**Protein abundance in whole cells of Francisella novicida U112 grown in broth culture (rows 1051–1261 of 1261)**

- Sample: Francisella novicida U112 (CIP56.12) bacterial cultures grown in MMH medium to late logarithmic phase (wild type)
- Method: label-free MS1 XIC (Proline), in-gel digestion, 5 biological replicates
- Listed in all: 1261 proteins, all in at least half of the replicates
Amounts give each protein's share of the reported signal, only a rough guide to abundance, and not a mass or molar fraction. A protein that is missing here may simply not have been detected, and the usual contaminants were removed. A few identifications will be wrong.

| rank | id | name | abundance (ppm) |
| --- | --- | --- | --- |
| 1051 | FTN_0491 | Uncharacterized protein | 28 |
| 1052 | FTN_0394 | P-type Zn(2+) transporter | 28 |
| 1053 | FTN_1446 | Uncharacterized protein | 28 |
| 1054 | FTN_0577 |  | 28 |
| 1055 | FTN_0551 |  | 28 |
| 1056 | FTN_0297 | Uncharacterized protein | 28 |
| 1057 | FTN_0581 | Phospholipase D family protein | 28 |
| 1058 | FTN_0598 |  | 28 |
| 1059 | FTN_0816 |  | 27 |
| 1060 | FTN_0652 |  | 27 |
| 1061 | FTN_0113 |  | 27 |
| 1062 | FTN_0810 | ROK family protein | 27 |
| 1063 | FTN_0617 | ROK family protein | 27 |
| 1064 | FTN_0697 | chorismate mutase | 27 |
| 1065 | FTN_1147 | Glutamine amidotransferases class-II family protein | 27 |
| 1066 | FTN_0483 | Bifunctional NMN adenylyltransferase/Nudix hydrolase | 27 |
| 1067 | FTN_1139 |  | 26 |
| 1068 | FTN_1150 | Ribosome biogenesis GTPase A | 26 |
| 1069 | FTN_0702 |  | 26 |
| 1070 | FTN_0744 | Uncharacterized protein | 26 |
| 1071 | FTN_0742 |  | 26 |
| 1072 | FTN_0399 |  | 26 |
| 1073 | FTN_0867 | Putative pre-16S rRNA nuclease | 26 |
| 1074 | FTN_0682 | UPF0434 protein FTN_0682 | 25 |
| 1075 | FTN_0220 |  | 25 |
| 1076 | FTN_1012 | Small-conductance mechanosensitive channel | 25 |
| 1077 | FTN_1271 | Ribosomal RNA small subunit methyltransferase E | 25 |
| 1078 | FTN_0207 | von Willebrand factor type A domain protein | 25 |
| 1079 | FTN_1215 |  | 25 |
| 1080 | rlmH | Ribosomal RNA large subunit methyltransferase H | 25 |
| 1081 | FTN_0004 | Aspartate/glutamate transporter | 25 |
| 1082 | FTN_0866 | UPF0301 protein FTN_0866 | 25 |
| 1083 | FTN_0048 | Uncharacterized protein | 24 |
| 1084 | FTN_0885 | Proton-dependent oligopeptide transporter (POT) family protein, di-or tripeptide:H+ symporter | 24 |
| 1085 | FTN_0105 |  | 24 |
| 1086 | FTN_1312 | Uncharacterized protein | 23 |
| 1087 | nadK | NAD kinase | 23 |
| 1088 | panC | Pantothenate synthetase | 23 |
| 1089 | FTN_0785 | Isochorismatase family protein | 23 |
| 1090 | FTN_0642 |  | 23 |
| 1091 | FTN_0281 | DUF4440 domain-containing protein | 23 |
| 1092 | FTN_1266 | ABC-type transport system permease protein | 23 |
| 1093 | FTN_0944 | Uncharacterized protein | 22 |
| 1094 | FTN_1176 |  | 22 |
| 1095 | FTN_0208 | Hypothetical membrane protein with von Willebrand factor type A domain | 22 |
| 1096 | FTN_1245 |  | 22 |
| 1097 | FTN_0622 |  | 22 |
| 1098 | FTN_0407 | Amino acid transporter (AAT) family protein | 22 |
| 1099 | FTN_0651 |  | 22 |
| 1100 | FTN_1117 | ATP binding protein | 22 |
| 1101 | FTN_0582 |  | 22 |
| 1102 | FTN_1212 | Glycosyl transferase, group 1 | 22 |
| 1103 | FTN_0988 |  | 22 |
| 1104 | FTN_0156 |  | 21 |
| 1105 | FTN_1583 |  | 21 |
| 1106 | FTN_0664 |  | 21 |
| 1107 | FTN_1500 | Uncharacterized protein | 21 |
| 1108 | FTN_1270 | Uncharacterized protein | 20 |
| 1109 | FTN_0935 |  | 20 |
| 1110 | FTN_1282 | Transcriptional regulator, LysR family | 20 |
| 1111 | FTN_1534 | Uncharacterized protein | 20 |
| 1112 | FTN_1035 |  | 20 |
| 1113 | FTN_1378 | Uncharacterized protein | 20 |
| 1114 | FTN_0716 | Uncharacterized protein | 20 |
| 1115 | FTN_1356 |  | 20 |
| 1116 | FTN_1061 | Acid phosphatase, HAD superfamily protein | 20 |
| 1117 | rlmE | Ribosomal RNA large subunit methyltransferase E | 20 |
| 1118 | FTN_0671 | Lipoprotein LPP20-like domain-containing protein | 19 |
| 1119 | FTN_0544 | Uncharacterized protein | 19 |
| 1120 | FTN_1129 | Major facilitator superfamily (MFS) transport protein | 19 |
| 1121 | FTN_1359 |  | 19 |
| 1122 | FTN_1386 | Uncharacterized protein | 19 |
| 1123 | FTN_0528 |  | 18 |
| 1124 | FTN_1232 | Queuosine precursor transporter | 18 |
| 1125 | FTN_0570 |  | 18 |
| 1126 | FTN_0569 |  | 18 |
| 1127 | FTN_1399 | Uncharacterized protein | 18 |
| 1128 | FTN_1453 |  | 18 |
| 1129 | FTN_0364 | Sensory box protein | 18 |
| 1130 | FTN_1300 | Transcriptional regulator, LysR family | 17 |
| 1131 | murC | UDP-N-acetylmuramate--L-alanine ligase | 17 |
| 1132 | FTN_0658 | Uncharacterized protein | 17 |
| 1133 | FTN_0162 |  | 17 |
| 1134 | FTN_0767 |  | 17 |
| 1135 | FTN_1287 |  | 17 |
| 1136 | FTN_1162 | UPF0125 protein FTN_1162 | 16 |
| 1137 | FTN_0424 | UPF0102 protein FTN_0424 | 16 |
| 1138 | FTN_0339 | Arsenate reductase | 16 |
| 1139 | cca | CCA-adding enzyme | 16 |
| 1140 | FTN_1314 | Uncharacterized protein | 16 |
| 1141 | FTN_0080 |  | 16 |
| 1142 | FTN_0067 | Uncharacterized protein | 16 |
| 1143 | FTN_1732 | Mg-dependent DNase | 16 |
| 1144 | FTN_1062 | O-methyltransferase family protein | 16 |
| 1145 | FTN_0205 | DUF58 domain-containing protein | 15 |
| 1146 | FTN_0213 |  | 15 |
| 1147 | FTN_0655 | Ribosomal RNA small subunit methyltransferase D | 15 |
| 1148 | cyoE | Protoheme IX farnesyltransferase | 15 |
| 1149 | FTN_0829 | Conserved hypothetical membrane protein | 15 |
| 1150 | FTN_1154 | Type I restriction-modification system, subunit S | 15 |
| 1151 | ruvA | Holliday junction branch migration complex subunit RuvA | 15 |
| 1152 | FTN_0006 | Uncharacterized protein | 15 |
| 1153 | FTN_1777 |  | 14 |
| 1154 | FTN_0968 |  | 14 |
| 1155 | FTN_1343 | MnmC-like methyltransferase domain-containing protein | 14 |
| 1156 | FTN_0934 | Microcin J25-processing protein McjB C-terminal domain-containing protein | 14 |
| 1157 | FTN_0888 | Hypothetical membrane protein | 14 |
| 1158 | FTN_0762 |  | 14 |
| 1159 | FTN_1432 |  | 14 |
| 1160 | FTN_1506 | Pilus assembly protein | 14 |
| 1161 | FTN_0898 | Amino acid permease | 14 |
| 1162 | FTN_0371 | Uncharacterized protein | 14 |
| 1163 | FTN_1260 | Hypothetical membrane protein | 14 |
| 1164 | FTN_1256 | O-antigen ligase-related domain-containing protein | 14 |
| 1165 | FTN_0267 | Uncharacterized protein | 13 |
| 1166 | FTN_0691 |  | 13 |
| 1167 | FTN_1262 |  | 13 |
| 1168 | FTN_1691 |  | 13 |
| 1169 | FTN_1081 | Dicarboxylate/amino acid:cation (Na+ or H+) symporter | 13 |
| 1170 | FTN_0586 | DUF1543 domain-containing protein | 13 |
| 1171 | FTN_1775 | Uncharacterized protein | 13 |
| 1172 | FTN_1709 | Amino acid-polyamine-organocation (APC) superfamily protein | 13 |
| 1173 | FTN_0154 |  | 13 |
| 1174 | FTN_0005 |  | 13 |
| 1175 | FTN_1006 | Transporter-associated protein, HlyC/CorC family | 12 |
| 1176 | FTN_0783 | Isochorismatase family protein | 12 |
| 1177 | FTN_0234 |  | 12 |
| 1178 | miaA | tRNA dimethylallyltransferase | 12 |
| 1179 | FTN_0821 | AMP-binding enzyme | 11 |
| 1180 | FTN_1183 | Uncharacterized protein | 11 |
| 1181 | FTN_0895 | Uncharacterized protein | 11 |
| 1182 | truA | tRNA pseudouridine synthase A | 11 |
| 1183 | FTN_0344 | Aspartate:alanine exchanger (AAE) family protein | 11 |
| 1184 | FTN_0904 | Uncharacterized protein | 11 |
| 1185 | FTN_0093 | Cytochrome b561 family protein | 10 |
| 1186 | FTN_0930 | Sulfotransferase domain-containing protein | 10 |
| 1187 | FTN_0894 | GDSL-like lipolytic enzyme | 9.9 |
| 1188 | FTN_0037 | Uncharacterized protein | 9.9 |
| 1189 | FTN_1490 | Uncharacterized protein | 9.8 |
| 1190 | FTN_0954 | Histidine acid phosphatase | 9.7 |
| 1191 | FTN_0705 | Abortive infection bacteriophage resistance protein | 9.5 |
| 1192 | FTN_1373 |  | 9.5 |
| 1193 | FTN_0405 |  | 9.5 |
| 1194 | FTN_0092 | Inorganic phosphate transporter (PiT) family protein | 9.5 |
| 1195 | FTN_0437 | Hydrolase, HD superfamily | 9.4 |
| 1196 | FTN_0031 | Transcriptional regulator, LysR family | 9.4 |
| 1197 | tilS | tRNA(Ile)-lysidine synthase | 9.4 |
| 1198 | FTN_1217 | ATP-binding cassette (ABC) superfamily protein | 9.1 |
| 1199 | FTN_1495 | SAM-dependent methyltransferase | 8.9 |
| 1200 | FTN_0017 | Phage integrase | 8.8 |
| 1201 | FTN_1161 | Uncharacterized protein | 8.6 |
| 1202 | FTN_0932 | ABC transporter, ATP-binding protein | 8.3 |
| 1203 | FTN_0206 | Uncharacterized protein | 8.3 |
| 1204 | FTN_0313 | Acetyltransferase | 8.2 |
| 1205 | FTN_0160 |  | 8.2 |
| 1206 | FTN_0345 | DNA uptake protein, SMF family | 8.2 |
| 1207 | FTN_0308 | Uncharacterized protein | 8.2 |
| 1208 | FTN_1771 | Integron-associated effector binding protein domain-containing protein | 8.1 |
| 1209 | FTN_0367 | Phage integrase | 8 |
| 1210 | cas1-1 | CRISPR-associated endonuclease Cas1 1 | 8 |
| 1211 | FTN_1082 |  | 7.9 |
| 1212 | FTN_0596 | Uncharacterized protein | 7.9 |
| 1213 | FTN_0335 |  | 7.8 |
| 1214 | FTN_0452 | Uncharacterized protein | 7.8 |
| 1215 | FTN_1552 | undecaprenyl-diphosphate phosphatase | 7.4 |
| 1216 | FTN_0456 | Signal transduction protein with a PAS, a PAC, an EAL and a GGDEF domain | 7.4 |
| 1217 | FTN_0795 | Transcriptional regulator | 7.3 |
| 1218 | FTN_1318 | Uncharacterized protein | 7.1 |
| 1219 | FTN_0086 | Metabolite:H+ symporter (MHS) family protein | 6.9 |
| 1220 | FTN_0806 | beta-N-acetylhexosaminidase | 6.7 |
| 1221 | FTN_0659 | Lipopolysaccharide export system permease protein LptF | 6.5 |
| 1222 | FTN_0813 |  | 6.5 |
| 1223 | FTN_1511 | Uncharacterized protein | 6.5 |
| 1224 | FTN_1368 |  | 6.4 |
| 1225 | FTN_1387 | Uncharacterized protein | 6.2 |
| 1226 | FTN_1533 | Uncharacterized protein | 6.1 |
| 1227 | FTN_1531 | Uncharacterized protein | 5.9 |
| 1228 | FTN_0123 |  | 5.6 |
| 1229 | FTN_0880 | Uncharacterized protein | 5.6 |
| 1230 | FTN_0662 | Thiamine diphosphokinase | 5.6 |
| 1231 | murG | UDP-N-acetylglucosamine--N-acetylmuramyl-(pentapeptide) pyrophosphoryl-undecaprenol N-acetylglucosamine transferase | 5.4 |
| 1232 | FTN_1155 | Type I restriction-modification system, subunit R (Restriction) | 5.4 |
| 1233 | FTN_0041 | Uncharacterized protein | 5.2 |
| 1234 | FTN_1345 | Conserved hypothetical membrane protein | 5.1 |
| 1235 | FTN_0307 | Pilus assembly protein | 5.1 |
| 1236 | FTN_1357 |  | 4.9 |
| 1237 | FTN_1388 | Oxidoreductase | 4.9 |
| 1238 | FTN_1121 |  | 4.8 |
| 1239 | trpD | Anthranilate phosphoribosyltransferase | 4.5 |
| 1240 | FTN_0857 | Uncharacterized protein | 4.2 |
| 1241 | FTN_1530 |  | 4.1 |
| 1242 | FTN_0823 |  | 4 |
| 1243 | FTN_0877 |  | 3.7 |
| 1244 | FTN_0050 | Type VI secretion system baseplate subunit TssF | 3.7 |
| 1245 | FTN_1558 |  | 3.6 |
| 1246 | FTN_0058 | beta-fructofuranosidase | 3.2 |
| 1247 | FTN_1611 | Lysosomal dipeptide transporter MFSD1 | 3.1 |
| 1248 | FTN_0773 |  | 2.9 |
| 1249 | FTN_1587 | Uncharacterized protein | 2.7 |
| 1250 | FTN_1103 | Bacterial lipoprotein FTN_1103 | 2.6 |
| 1251 | FTN_1581 | Small-conductance mechanosensitive channel | 2.5 |
| 1252 | FTN_0977 | Uncharacterized protein | 2.4 |
| 1253 | FTN_0467 | Sugar transporter, MFS superfamily | 2.4 |
| 1254 | FTN_0075 |  | 2.1 |
| 1255 | uvrC | UvrABC system protein C | 2.1 |
| 1256 | FTN_0707 | Type I restriction-modification system, subunit S | 2.1 |
| 1257 | FTN_1179 | Transcriptional regulator, LysR family | 1.9 |
| 1258 | FTN_1220 | Sugar transferase involved in lipopolysaccharide synthesis | 1.6 |
| 1259 | FTN_0384 | Uncharacterized protein | 1.6 |
| 1260 | FTN_0630 | Uncharacterized protein | 1.6 |
| 1261 | FTN_0722 | L-lysine 2,3-aminomutase | 0.75 |